Title: Proteophosphoglycan ppg4 (RHTO_03397), Rhodotorula toruloides

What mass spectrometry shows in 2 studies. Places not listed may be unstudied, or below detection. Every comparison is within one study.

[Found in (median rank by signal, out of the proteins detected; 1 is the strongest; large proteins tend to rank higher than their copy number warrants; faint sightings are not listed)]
- cultured cells	#1500 of 2600 (2 studies, 1100 to 1900)

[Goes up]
- 120 h stationary phase vs 48 h exponential phase, in Rhodotorula toruloides cells grown on xylose in batch bioreactors: 6x (n=3)
- 168 h late stationary phase vs 48 h exponential phase, in Rhodotorula toruloides cells grown on xylose in batch bioreactors: 8.6x (n=3)